Rattus norvegicus Usp3 (Ubiquitin carboxyl-terminal hydrolase) [A0A8I6A351]

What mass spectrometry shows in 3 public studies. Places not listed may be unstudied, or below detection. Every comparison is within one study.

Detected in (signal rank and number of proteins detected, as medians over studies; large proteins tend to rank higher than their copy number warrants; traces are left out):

* heart primordium	no. 2500 of 7200 (1 study)
* primitive heart tube	no. 3100 of 7100 (1 study)
* NR8383 cells	no. 3900 of 6000 (1 study)
* INS-1E cells	no. 5800 of 10000 (1 study)

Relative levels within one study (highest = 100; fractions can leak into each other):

* fractions of INS-1E cells: nucleus 100, membranes 63, whole 32, cytoplasm 15

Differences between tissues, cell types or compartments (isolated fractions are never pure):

* Rattus norvegicus INS-1E cells; membrane fraction vs total lysate: 1.6× higher (n=3)
* Rattus norvegicus INS-1E cells; nucleus vs total lysate: 3× higher (n=3)